At3g13060 (evolutionarily conserved C-terminal region 5), Arabidopsis thaliana [AT3G13060]

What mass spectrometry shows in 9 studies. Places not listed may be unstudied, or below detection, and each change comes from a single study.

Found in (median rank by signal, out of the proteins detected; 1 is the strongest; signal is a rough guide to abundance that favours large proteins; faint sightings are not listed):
  leaf | no. 1700 of 3600 (2 studies, 1600 to 1800)
  seedling | no. 2800 of 5700 (2 studies, 1900 to 3600)
  root | no. 4400 of 7100 (2 studies, 4300 to 4500)

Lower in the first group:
  whole seedlings of Arabidopsis thaliana Col-0 grown 3 days in the dark | 24 h white light vs 0 h (etiolated) | 1.6-fold (n=3)
  whole seedlings of Arabidopsis thaliana Col-0 grown 3 days in the dark | 48 h white light vs 0 h (etiolated) | 3.1-fold (n=3)
  whole seedlings of Arabidopsis thaliana Col-0 grown 3 days in the dark | 72 h white light vs 0 h (etiolated) | 1.9-fold (n=3)
  whole seedlings of Arabidopsis thaliana Col-0 grown 3 days in the dark | 96 h white light vs 0 h (etiolated) | 1.8-fold (n=3)
  Arabidopsis thaliana Col-0 plants | carbon starvation vs control with carbon | 2.6-fold (n=4)
  Arabidopsis thaliana plants | carbon starvation vs control with carbon, in atg5 knockout | 2.4-fold (n=4)
  Arabidopsis thaliana plants | carbon starvation vs control with carbon, in atg7 knockout | 1.8-fold (n=4)

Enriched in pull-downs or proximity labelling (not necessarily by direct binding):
  streptavidin-enriched biotinylated proteins from aerial parts of estradiol-induced transgenic Arabidopsis thaliana plants | MKK2-TurboID pull-down vs TurboID alone | 2.6-fold (n=3)
  transgenic Arabidopsis thaliana seedlings expressing TurboID fusions, grown 16 days on 14N or 15N medium | BIN2-YFP-TurboID vs YFP-YFP-TurboID proximity labeling | 11-fold (n=2)